**M0X690 – T-complex protein 1 subunit gamma, Hordeum vulgare**

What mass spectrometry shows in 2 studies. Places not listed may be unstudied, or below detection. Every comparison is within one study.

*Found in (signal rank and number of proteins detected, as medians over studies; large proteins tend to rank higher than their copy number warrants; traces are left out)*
- root; no. 450 of 1900 (1 study)
- shoot; no. 470 of 1800 (1 study)
- root tip; no. 760 of 3900 (1 study)

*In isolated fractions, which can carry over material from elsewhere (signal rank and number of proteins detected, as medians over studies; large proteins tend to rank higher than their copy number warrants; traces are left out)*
- root tip, chromosome-depleted fraction; no. 180 of 4200 (1 study)
- root tip, chromosomes; no. 440 of 3400 (1 study)